# Lipids in microdissected lung airways of male BALB/c control mice, negative-mode LC-MS [1-123 of 246]

The right-lobe airways of adult male BALB/c mice were dissected free of parenchyma after intranasal vehicle treatment and exposure to filtered air, making these the controls of an allergic asthma and ozone study. Lipids were profiled by reversed-phase LC-MS in negative ion mode, which detects phosphatidylinositols, phosphatidylserines, phosphatidylethanolamines and free fatty acids well.

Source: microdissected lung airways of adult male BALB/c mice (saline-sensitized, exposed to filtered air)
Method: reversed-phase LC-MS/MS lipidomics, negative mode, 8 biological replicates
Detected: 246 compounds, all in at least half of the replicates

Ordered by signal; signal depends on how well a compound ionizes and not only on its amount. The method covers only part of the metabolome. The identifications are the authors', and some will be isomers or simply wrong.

1. PI 18:0_20:4
2. FA 18:1
3. FA 20:4
4. SM 34:1
5. PE 18:0_20:4
6. PS 18:0_22:6
7. PS 18:0_20:4
8. PS 18:0_18:1
9. PC 36:4
10. PG 16:0_18:1
11. PE 18:0_22:6
12. PE O-18:1_22:6
13. Cer 18:1;O2/16:0
14. PE 16:0_22:6
15. PI 16:0_20:4
16. PE O-16:1_18:1
17. PE 18:0_18:1
18. PE 16:0_20:4
19. PE O-18:2_22:6
20. PG 16:0_18:2
21. PS 18:0_22:5
22. PI 18:1_20:4
23. PS 18:0_18:2
24. ST 27:1
25. PS 18:0_22:4
26. PE 18:1_20:4
27. PE O-18:1_22:4
28. SM 36:1
29. PE 18:0_18:2
30. PS 18:0_20:3
31. PC 33:1
32. PE O-18:1_22:5
33. FA 22:5
34. PI 18:0_22:4
35. PC O-16:1_16:0
36. PI 16:0_22:6
37. PC 35:4
38. PI 18:0_22:6
39. FA 22:4
40. PE 18:1_18:2
41. FA 20:1
42. FA 16:1
43. FA 20:3
44. PG 16:0_20:4
45. PE 18:1_18:1
46. PG 16:0_22:6
47. PC 37:4
48. PC 35:1
49. PE O-18:2_22:4
50. PC 35:2
51. Cer 41:1;O2
52. PE 18:0_20:3
53. SM 34:0
54. PI 16:0_18:2
55. PE O-20:1_20:4
56. LPE 18:0
57. PE O-18:2_22:5
58. CL 18:1_18:2_18:2_18:2
59. GlcCer 38:1;O2
60. PI 18:0_22:5
61. PE O-16:1_20:5
62. PI 18:1_18:2
63. PE O-20:1_22:6
64. Cer 42:2;O2
65. PC P-38:4;O
66. PE 18:0_20:5
67. SM 37:1;O2
68. PS 16:0_18:1
69. PE O-18:3_20:4
70. LPE 16:0
71. PC O-16:1_22:6
72. FA 24:1
73. PG 16:0_16:1
74. PG 16:0_22:5
75. FA 18:2
76. CL 18:1_18:1_18:2_18:2
77. CL 18:2_18:2_18:2_18:2  seen in 7 of 8
78. PE O-17:1_20:4
79. LPE 20:4
80. PG 17:0_18:1
81. PG 22:6_22:6
82. PE O-18:3_22:6
83. PI 18:0_20:5
84. PG 18:0_18:1
85. Cer 39:1;O2
86. GlcCer 41:1;O2
87. PI 17:0_20:4
88. PE O-17:1_22:6
89. PG 18:0_20:4  seen in 7 of 8
90. PE 16:0_20:5
91. SM 40:1;O2
92. FA 20:5
93. PC O-16:1_18:1
94. PE O-18:0_22:4
95. PS 24:0_18:1  seen in 7 of 8
96. PS 16:0_22:6
97. SM 41:2;O2
98. LPE 22:6
99. PI 16:0_22:4
100. SM 36:2
101. FA 22:1
102. FA 22:6;O
103. PS 16:0_20:4
104. PE 18:2_20:4
105. PE O-16:1_24:4
106. Cer 18:2;O2/18:0
107. FA 18:3
108. PG 18:1_18:2
109. PS 22:0_18:1
110. PG 18:1_22:6
111. SM 36:0
112. PS 18:0_20:2
113. LPI 18:0
114. PC O-16:1_18:2
115. PG 18:2_22:6
116. PE O-16:2_20:4
117. PC 38:5
118. SM 33:1
119. PS 18:1_22:1
120. PE O-18:0_22:5
121. SM 38:2
122. PE O-20:1_22:5
123. PE 18:0_20:2

PI 18:0_20:4 is the strongest signal, followed by free FA 18:1 and FA 20:4, SM 34:1 and PE 18:0_20:4. Docosahexaenoate-containing phosphatidylserines and ethanolamine plasmalogens are also abundant.